Escherichia coli hemB – Delta-aminolevulinic acid dehydratase

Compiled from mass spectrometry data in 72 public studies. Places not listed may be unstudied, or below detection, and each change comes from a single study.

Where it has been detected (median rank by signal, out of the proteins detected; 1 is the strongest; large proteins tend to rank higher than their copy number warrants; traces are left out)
  cultured cells (Escherichia coli with Piromyces finnis) | rank 310 of 1600 (1 study)
  cultured cells (Escherichia coli with Escherichia virus T7) | rank 460 of 2700 (1 study)
  cultured cells (Escherichia coli with Escherichia phage hildybeyeler) | rank 600 of 2400 (1 study)
  cultured cells | rank 520 of 1700 (64 studies, middle half 380 to 600)
  cultured cells (Escherichia coli with Eggerthella lenta) | rank 490 of 1300 (1 study)
  biofilm | rank 890 of 2100 (2 studies, 730 to 1000)
  SNU-C5 cells (Homo sapiens with Escherichia coli) | rank 4900 of 9100 (1 study)

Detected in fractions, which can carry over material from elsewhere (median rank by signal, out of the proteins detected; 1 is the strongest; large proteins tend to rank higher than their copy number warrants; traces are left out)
  cultured cells, soluble high molecular weight fraction | rank 180 of 1800 (1 study)
  cultured cells, 20S particles | rank 250 of 1100 (1 study)
  culture medium (Escherichia phage lambda with Escherichia coli) | rank 310 of 1500 (1 study)
  cultured cells, 40S particles | rank 300 of 1000 (1 study)
  cultured cells, insoluble fraction | rank 410 of 1900 (1 study)

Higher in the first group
  Escherichia coli K-12 cells | editing-deficient IleRS vs wild-type IleRS, both with clpB deletion and norvaline added | 1.5x (n=4)
  Escherichia coli W3110 Δrha cells carrying a rhamnose-inducible expression vector, grown in LB | periplasmic hGH production (DsbA signal peptide) vs empty vector | 1.7x (n=3)
  Escherichia coli ATCC 25922 grown to early stationary phase in Mueller-Hinton broth | nitroxoline-resistant mutant M1 vs wild type | 4x (n=4)
  Escherichia coli ATCC 25922 grown to early stationary phase in Mueller-Hinton broth | nitroxoline-resistant mutant M7 vs wild type | 2.8x (n=4)
  Escherichia coli ATCC 25922 grown to early stationary phase in Mueller-Hinton broth | nitroxoline-resistant mutant M10 vs wild type | 6.3x (n=4)
  engineered formatotrophic Escherichia coli K4 strains carrying the mevalonate pathway plasmid | evolved K4Me2 vs K4e parental strain, during mevalonate production | 2x (n=4)
  Escherichia coli BW25113 cells grown in Mueller Hinton broth, exponential phase | tolC ybjP double deletion vs wild type, exponential phase | 1.8x (n=3)

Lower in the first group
  Escherichia coli K-12 cells growing in LB | 90 min outgrowth vs stationary phase (0 min) | 3.2x (n=2)
  Escherichia coli K-12 MG1655 cells grown in Gutnick minimal medium and nitrogen-starved for 24 h | hfq deletion vs wild type | 1.3x (n=3)

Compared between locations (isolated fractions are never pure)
  Escherichia coli cultured cells | outer membrane vesicles vs parent whole bacteria | 3.2x lower (n=3)